Sus scrofa SERPINB2 – serpin peptidase inhibitor, clade B (ovalbumin), member 2 [ENSSSCP00000005261]

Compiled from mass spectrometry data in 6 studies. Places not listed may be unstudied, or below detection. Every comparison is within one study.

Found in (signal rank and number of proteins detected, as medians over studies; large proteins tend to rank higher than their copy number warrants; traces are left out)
* left ventricle  no. 180 of 5000 (1 study)
* right ventricle  no. 250 of 5000 (1 study)
* right atrium  no. 370 of 5200 (1 study)
* heart left ventricle  no. 330 of 2400 (2 studies, 280 to 370)
* left atrium  no. 590 of 5200 (1 study)
* pancreatic ductal organoids  no. 1000 of 8300 (1 study)
* heart  no. 510 of 1400 (1 study)
* heart  no. 760 of 2400 (1 study)

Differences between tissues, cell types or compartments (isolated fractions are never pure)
* heart tissue biopsies of pigs; left atrium vs left ventricle: 3.3x lower (n=3)